XP_005670197.1 60S ribosomal protein L35a in Sus scrofa

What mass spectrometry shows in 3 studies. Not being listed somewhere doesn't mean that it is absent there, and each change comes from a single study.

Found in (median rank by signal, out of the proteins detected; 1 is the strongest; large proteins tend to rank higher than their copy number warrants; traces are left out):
  muscle satellite cells; #440 of 2700 (1 study)
  skeletal muscle (thigh); #790 of 1700 (1 study)
  heart; #1000 of 1700 (1 study)
  skeletal muscle (upper arm); #1100 of 1600 (1 study)